# Drosophila melanogaster RpS19b (Small ribosomal subunit protein eS19B) [Q7KS38]

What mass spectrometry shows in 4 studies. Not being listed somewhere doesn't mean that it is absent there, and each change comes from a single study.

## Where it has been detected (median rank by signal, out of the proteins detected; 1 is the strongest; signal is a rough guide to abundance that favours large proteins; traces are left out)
  testis	#150 of 5700 (1 study)
  prepupa	#1800 of 6900 (1 study)

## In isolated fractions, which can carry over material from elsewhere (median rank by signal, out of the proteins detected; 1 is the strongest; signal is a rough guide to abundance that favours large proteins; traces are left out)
  L2-4 cells, final pellet	#400 of 3300 (1 study)
  L2-4 cells, cytoplasm	#770 of 3300 (1 study)

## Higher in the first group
  Virilizer knockdown vs lacZ control knockdown [Drosophila S2R+ cells]: 1.6-fold (n=4)